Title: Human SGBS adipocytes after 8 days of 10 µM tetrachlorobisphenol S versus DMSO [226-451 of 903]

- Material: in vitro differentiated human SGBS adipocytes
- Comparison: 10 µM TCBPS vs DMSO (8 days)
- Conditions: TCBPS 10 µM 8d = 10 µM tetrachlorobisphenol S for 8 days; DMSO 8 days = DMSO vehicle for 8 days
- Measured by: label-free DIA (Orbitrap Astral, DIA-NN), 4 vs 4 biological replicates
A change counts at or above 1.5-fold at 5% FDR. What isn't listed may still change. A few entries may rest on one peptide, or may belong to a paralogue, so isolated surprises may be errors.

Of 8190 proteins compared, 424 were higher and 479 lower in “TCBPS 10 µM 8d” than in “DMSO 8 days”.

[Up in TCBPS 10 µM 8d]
- PRADC1 Protease-associated domain-containing protein 1  2.1×
- SPAG1 Sperm-associated antigen 1  2.1×
- TMEM161B Transmembrane protein 161B  2.1×
- SLC4A4 Electrogenic sodium bicarbonate cotransporter 1  2.1×
- NT5DC3 5'-nucleotidase domain-containing protein 3  2.1×
- KCNB1 Potassium voltage-gated channel subfamily B member 1  2.1×
- SULT1B1 Sulfotransferase 1B1  2.1×
- CABLES1 CDK5 and ABL1 enzyme substrate 1  2.1×
- PRKCD Protein kinase C delta type  2.1×
- BAZ2A Bromodomain adjacent to zinc finger domain protein 2A  2.1×
- AMBRA1 Activating molecule in BECN1-regulated autophagy protein 1  2.1×
- DMTN Dematin  2.1×
- POLR2K DNA-directed RNA polymerases I, II, and III subunit RPABC4  2.1×
- ATP6AP1L V-type proton ATPase subunit S1-like protein  2×
- ASXL2 Putative Polycomb group protein ASXL2  2×
- NDUFS8 NADH dehydrogenase [ubiquinone] iron-sulfur protein 8, mitochondrial  2×
- C9orf72 Guanine nucleotide exchange factor C9orf72  2×
- MDP1 Magnesium-dependent phosphatase 1  2×
- PALMD Palmdelphin  2×
- YOD1 Ubiquitin thioesterase OTU1  2×
- UBE2V2 Ubiquitin-conjugating enzyme E2 variant 2  2×
- AP3S2 AP-3 complex subunit sigma-2  2×
- ELP5 Elongator complex protein 5  2×
- NAV1 Neuron navigator 1  2×
- DUSP6 Dual specificity protein phosphatase 6  2×
- RPE Ribulose-phosphate 3-epimerase  2×
- KCTD7 BTB/POZ domain-containing protein KCTD7  2×
- COA7 Cytochrome c oxidase assembly factor 7  2×
- RDH5 Retinol dehydrogenase 5  2×
- PEMT Phosphatidylethanolamine N-methyltransferase  2×
- FBXO9 F-box only protein 9  2×
- ST3GAL6 Type 2 lactosamine alpha-2,3-sialyltransferase  2×
- CDKL5 Cyclin-dependent kinase-like 5  2×
- PLCXD1 PI-PLC X domain-containing protein 1  2×
- SDHD Succinate dehydrogenase [ubiquinone] cytochrome b small subunit, mitochondrial  2×
- COX7C Cytochrome c oxidase subunit 7C, mitochondrial  2×
- SLC22A5 Organic cation/carnitine transporter 2  2×
- WWTR1 WW domain-containing transcription regulator protein 1  2×
- MRPL49 Large ribosomal subunit protein mL49  2×
- CRLS1 Cardiolipin synthase (CMP-forming)  1.9×
- LGALS8 Galectin-8  1.9×
- AIFM2 Ferroptosis suppressor protein 1  1.9×
- OSGIN1 Oxidative stress-induced growth inhibitor 1  1.9×
- HNRNPC Heterogeneous nuclear ribonucleoproteins C1/C2  1.9×
- TOMM5 Mitochondrial import receptor subunit TOM5 homolog  1.9×
- MT-ND2 NADH-ubiquinone oxidoreductase chain 2  1.9×
- RABIF Guanine nucleotide exchange factor MSS4  1.9×
- PRELID3B PRELI domain containing protein 3B  1.9×
- TSPAN3 Tetraspanin-3  1.9×
- CCDC85B Coiled-coil domain-containing protein 85B  1.9×
- GXYLT2 Glucoside xylosyltransferase 2  1.9×
- DPH1 2-(3-amino-3-carboxypropyl)histidine synthase subunit 1  1.9×
- CEBPZOS Protein CEBPZOS  1.9×
- EI24 Etoposide-induced protein 2.4 homolog  1.9×
- E2F3 Transcription factor E2F3  1.9×
- RILP Rab-interacting lysosomal protein  1.9×
- NDUFAF4 NADH dehydrogenase [ubiquinone] 1 alpha subcomplex assembly factor 4  1.9×
- PCMTD2 Protein-L-isoaspartate O-methyltransferase domain-containing protein 2  1.9×
- CLUH Clustered mitochondria protein homolog  1.9×
- PHLDA2 Pleckstrin homology-like domain family A member 2  1.9×
- MAGED4 Melanoma-associated antigen D4  1.9×
- PRPF38A Pre-mRNA-splicing factor 38A  1.9×
- SC5D Lathosterol oxidase  1.9×
- BOLA3 BolA-like protein 3  1.9×
- KPNA5 Importin subunit alpha-6  1.9×
- ASNSD1 Asparagine synthetase domain-containing protein 1  1.9×
- PEX1 Peroxisomal ATPase PEX1  1.9×
- NAT9 Alpha/beta-tubulin-N-acetyltransferase 9  1.9×
- HSPE1 10 kDa heat shock protein, mitochondrial  1.9×
- PEX3 Peroxisomal biogenesis factor 3  1.9×
- GPR180 Integral membrane protein GPR180  1.8×
- PITPNC1 Cytoplasmic phosphatidylinositol transfer protein 1  1.8×
- SUPT4H1 Transcription elongation factor SPT4  1.8×
- LIAS Lipoyl synthase, mitochondrial  1.8×
- OXNAD1 Oxidoreductase NAD-binding domain-containing protein 1  1.8×
- LNX2 Ligand of Numb protein X 2  1.8×
- MFSD3 Major facilitator superfamily domain-containing protein 3  1.8×
- RSC1A1 Regulatory solute carrier protein family 1 member 1  1.8×
- WSB2 WD repeat and SOCS box-containing protein 2  1.8×
- CPT1B Carnitine O-palmitoyltransferase 1, muscle isoform  1.8×
- RNF5 E3 ubiquitin-protein ligase RNF5  1.8×
- FBP1 Fructose-1,6-bisphosphatase 1  1.8×
- ACSL4 Long-chain-fatty-acid--CoA ligase 4  1.8×
- CEBPA CCAAT/enhancer-binding protein alpha  1.8×
- GGCX Vitamin K-dependent gamma-carboxylase  1.8×
- COX19 Cytochrome c oxidase assembly protein COX19  1.8×
- ALAS1 5-aminolevulinate synthase, non-specific, mitochondrial  1.8×
- LACTB2 Endoribonuclease LACTB2  1.8×
- ANKRD46 Ankyrin repeat domain-containing protein 46  1.8×
- AQP7 Aquaporin-7  1.8×
- ARL6IP1 ADP-ribosylation factor-like protein 6-interacting protein 1  1.8×
- DCAKD Dephospho-CoA kinase domain-containing protein  1.8×
- FMC1 Protein FMC1 homolog  1.8×
- HTD2 Hydroxyacyl-thioester dehydratase type 2, mitochondrial  1.8×
- DDO D-aspartate oxidase  1.8×
- SAT1 Diamine acetyltransferase 1  1.8×
- NR1H3 Oxysterols receptor LXR-alpha  1.8×
- TMEM167B Protein kish-B  1.8×
- TMEM268 Transmembrane protein 268  1.8×
- NIT1 Deaminated glutathione amidase  1.8×
- ETFRF1 Electron transfer flavoprotein regulatory factor 1  1.8×
- PEX11A Peroxisomal membrane protein 11A  1.8×
- PLA2R1 Secretory phospholipase A2 receptor  1.8×
- MARCO Macrophage receptor MARCO  1.8×
- ERH Enhancer of rudimentary homolog  1.8×
- HCAR3 Hydroxycarboxylic acid receptor 3  1.8×
- DPH2 2-(3-amino-3-carboxypropyl)histidine synthase subunit 2  1.8×
- MICOS10 MICOS complex subunit MIC10  1.8×
- PIGV GPI alpha-1,6-mannosyltransferase 2  1.8×
- CDK5RAP1 Mitochondrial tRNA methylthiotransferase CDK5RAP1  1.8×
- BLOC1S4 Biogenesis of lysosome-related organelles complex 1 subunit 4  1.8×
- PNPO Pyridoxine-5'-phosphate oxidase  1.8×
- DUS2 tRNA-dihydrouridine(20) synthase [NAD(P)+]-like  1.8×

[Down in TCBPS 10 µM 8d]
- SP3 Transcription factor Sp3  2.1×
- SYNC Syncoilin  2.1×
- RASSF8 Ras association domain-containing protein 8  2.1×
- COL15A1 Collagen alpha-1(XV) chain  2.1×
- PLA2G4C Cytosolic phospholipase A2 gamma  2.1×
- LPAR1 Lysophosphatidic acid receptor 1  2.1×
- GYG2 Glycogenin-2  2.1×
- CADM3 Cell adhesion molecule 3  2.1×
- DBN1 Drebrin  2.1×
- FAM110B Protein FAM110B  2.1×
- STEAP3 Metalloreductase STEAP3  2.1×
- CCDC174 Coiled-coil domain-containing protein 174  2.1×
- ABCA6 ATP-binding cassette sub-family A member 6  2.1×
- OGDHL 2-oxoglutarate dehydrogenase-like, mitochondrial  2.1×
- PTMS Parathymosin  2.1×
- TRIM22 E3 ubiquitin-protein ligase TRIM22  2.1×
- MFAP4 Microfibril-associated glycoprotein 4  2.1×
- LTBP3 Latent-transforming growth factor beta-binding protein 3  2.1×
- CHI3L1 Chitinase-3-like protein 1  2×
- NCOA3 Nuclear receptor coactivator 3  2×
- ATP1A1 Sodium/potassium-transporting ATPase subunit alpha-1  2×
- PDZRN3 E3 ubiquitin-protein ligase PDZRN3  2×
- CYBRD1 Plasma membrane ascorbate-dependent reductase CYBRD1  2×
- FAS Tumor necrosis factor receptor superfamily member 6  2×
- SLC39A7 Zinc transporter SLC39A7  2×
- CD81 CD81 antigen  2×
- IQSEC2 IQ motif and SEC7 domain-containing protein 2  2×
- SH3BGRL2 SH3 domain-binding glutamic acid-rich-like protein 2  2×
- ABCC3 ATP-binding cassette sub-family C member 3  2×
- CRIP2 Cysteine-rich protein 2  2×
- SNCG Gamma-synuclein  2×
- FAT1 Protocadherin Fat 1  2×
- ABAT 4-aminobutyrate aminotransferase, mitochondrial  2×
- ANKRD35 Ankyrin repeat domain-containing protein 35  2×
- COL6A1 Collagen alpha-1(VI) chain  2×
- CYP4F11 Cytochrome P450 4F11  2×
- SSPN Sarcospan  2×
- TSPAN31 Tetraspanin-31  2×
- MRGPRF Mas-related G-protein coupled receptor member F  2×
- FAM114A1 Protein NOXP20  2×
- COLEC12 Collectin-12  1.9×
- SLC11A2 Natural resistance-associated macrophage protein 2  1.9×
- JAM3 Junctional adhesion molecule C  1.9×
- CAV1 Caveolin-1  1.9×
- NRP2 Neuropilin-2  1.9×
- RAB31 Ras-related protein Rab-31  1.9×
- ITGB3 Integrin beta-3  1.9×
- GLIPR1 Glioma pathogenesis-related protein 1  1.9×
- GNG2 Guanine nucleotide-binding protein G(I)/G(S)/G(O) subunit gamma-2  1.9×
- NUDT11 Diphosphoinositol polyphosphate phosphohydrolase 3-beta  1.9×
- PRTFDC1 Phosphoribosyltransferase domain-containing protein 1  1.9×
- KDELR3 ER lumen protein-retaining receptor 3  1.9×
- DRAM2 DNA damage-regulated autophagy modulator protein 2  1.9×
- AFAP1L1 Actin filament-associated protein 1-like 1  1.9×
- SLC2A3 Solute carrier family 2, facilitated glucose transporter member 3  1.9×
- RFTN1 Raftlin  1.9×
- C11orf96 Uncharacterized protein C11orf96  1.9×
- CD302 CD302 antigen  1.9×
- SGCG Gamma-sarcoglycan  1.9×
- PCSK9 Proprotein convertase subtilisin/kexin type 9  1.9×
- SPON2 Spondin-2  1.9×
- TTC14 Tetratricopeptide repeat protein 14  1.9×
- ACLY ATP-citrate synthase  1.9×
- IRS1 Insulin receptor substrate 1  1.9×
- FUT8 Alpha-(1,6)-fucosyltransferase  1.9×
- AS3MT Arsenite methyltransferase  1.9×
- ERBB2 Receptor tyrosine-protein kinase erbB-2  1.9×
- FAT2 Protocadherin Fat 2  1.9×
- EMILIN1 EMILIN-1  1.9×
- FSCN1 Fascin  1.9×
- TMEM38A Trimeric intracellular cation channel type A  1.9×
- HDGFL2 Hepatoma-derived growth factor-related protein 2  1.9×
- RPL26L1 Ribosomal protein uL24-like  1.9×
- SUZ12 Polycomb protein SUZ12  1.9×
- MYADM Myeloid-associated differentiation marker  1.9×
- PPP1R3G Protein phosphatase 1 regulatory subunit 3G  1.9×
- SMAD3 Mothers against decapentaplegic homolog 3  1.8×
- ARHGEF10 Rho guanine nucleotide exchange factor 10  1.8×
- SPATA18 Mitochondria-eating protein  1.8×
- SDC3 Syndecan-3  1.8×
- HMGB1 High mobility group protein B1  1.8×
- PLPP1 Phospholipid phosphatase 1  1.8×
- TWF2 Twinfilin-2  1.8×
- CDH2 Cadherin-2  1.8×
- C5AR1 C5a anaphylatoxin chemotactic receptor 1  1.8×
- HMGB2 High mobility group protein B2  1.8×
- PRODH Proline dehydrogenase 1, mitochondrial  1.8×
- WLS Protein wntless homolog  1.8×
- CDR2L Cerebellar degeneration-related protein 2-like  1.8×
- CPNE2 Copine-2  1.8×
- SEC14L2 SEC14-like protein 2  1.8×
- PAWR PRKC apoptosis WT1 regulator protein  1.8×
- PLEC Plectin  1.8×
- TRIM47 E3 ubiquitin-protein ligase TRIM47  1.8×
- HSP90AA2P Heat shock protein HSP 90-alpha A2  1.8×
- SP1 Transcription factor Sp1  1.8×
- ABCC1 Multidrug resistance-associated protein 1  1.8×
- ATP1B3 Sodium/potassium-transporting ATPase subunit beta-3  1.8×
- SPARC SPARC  1.8×
- RFTN2 Raftlin-2  1.8×
- CAPG Macrophage-capping protein  1.8×
- GYS1 Glycogen [starch] synthase, muscle  1.8×
- ADAM15 Disintegrin and metalloproteinase domain-containing protein 15  1.8×
- BRI3 Membrane protein BRI3  1.8×
- PHLDB1 Pleckstrin homology-like domain family B member 1  1.8×
- LRRC8C Volume-regulated anion channel subunit LRRC8C  1.8×
- NOL12 Nucleolar protein 12  1.8×
- FKBP5 Peptidyl-prolyl cis-trans isomerase FKBP5  1.8×
- LYNX1 Ly-6/neurotoxin-like protein 1  1.8×
- CBR3 Carbonyl reductase [NADPH] 3  1.8×
- SGCD Delta-sarcoglycan  1.8×
- CREG1 Protein CREG1  1.8×
- SEPTIN8 Septin-8  1.8×